SOAT2, O-acyltransferase in Sus scrofa

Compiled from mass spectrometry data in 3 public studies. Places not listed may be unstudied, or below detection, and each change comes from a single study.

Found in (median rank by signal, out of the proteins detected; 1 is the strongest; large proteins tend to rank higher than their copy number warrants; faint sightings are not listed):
liver | rank 1300 of 5600 (1 study)
jejunum | rank 810 of 1300 (1 study)
jejunum | rank 1800 of 3500 (1 study)

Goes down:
jejunum of 7-day-old piglets; PEDV infection vs uninfected control: 2.1× (n=7)